# SCO5087 (Actinorhodin polyketide putative beta-ketoacyl synthase 1) in Streptomyces coelicolor

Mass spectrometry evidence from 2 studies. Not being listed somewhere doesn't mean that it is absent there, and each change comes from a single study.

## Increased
  strain 2H1A vs wild type, in Streptomyces coelicolor colonies grown on SFM agar: 44x (n=3)
  strain 2H1I vs wild type, in Streptomyces coelicolor colonies grown on SFM agar: 35x (n=3)
  strain 8H1B vs wild type, in Streptomyces coelicolor colonies grown on SFM agar: 87x (n=3)
  strain 9H1A vs wild type, in Streptomyces coelicolor colonies grown on SFM agar: 49x (n=3)
  strain 9H1B vs wild type, in Streptomyces coelicolor colonies grown on SFM agar: 77x (n=3)
  atrA overexpression vs empty vector, both in scbA deletion strain, 27 h, in Streptomyces coelicolor A3(2) scbA deletion strains grown on solid 79NG medium: 29x (n=3)